## AAEL000109 (Enolase-phosphatase E1), Aedes aegypti

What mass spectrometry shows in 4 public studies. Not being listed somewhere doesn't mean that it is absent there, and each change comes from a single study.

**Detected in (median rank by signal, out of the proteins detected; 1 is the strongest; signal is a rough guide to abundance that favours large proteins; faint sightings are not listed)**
- testis (Aedes aegypti with Wolbachia pipientis)  #29 of 2400 (1 study)
- embryo (Aedes aegypti with Wolbachia pipientis)  #82 of 1000 (1 study)
- Aag-2 cells  #150 of 1400 (1 study)
- Aag-2 cells (Aedes aegypti with Chikungunya virus)  #340 of 1300 (1 study)
- midgut  #670 of 2900 (1 study)
- hemolymph  #500 of 1100 (1 study)